# TOP2B – DNA topoisomerase 2 in Cavia porcellus [H0VTB2]

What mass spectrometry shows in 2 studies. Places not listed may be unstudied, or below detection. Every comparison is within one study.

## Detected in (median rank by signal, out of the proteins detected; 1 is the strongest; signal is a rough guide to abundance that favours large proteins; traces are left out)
- retina: #29 of 6600 (1 study)
- sclera: #130 of 6100 (1 study)
- choroid: #140 of 6700 (1 study)

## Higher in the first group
- aortic constriction plus isoproterenol heart failure vs sham control, in left ventricle free wall of guinea pig hearts: 1.6× (n=4)

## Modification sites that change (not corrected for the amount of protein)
- S1589 phosphorylation (XP_023417556.1): aortic constriction plus isoproterenol heart failure vs sham control, in left ventricle free wall of guinea pig hearts: 1.4× lower (n=4)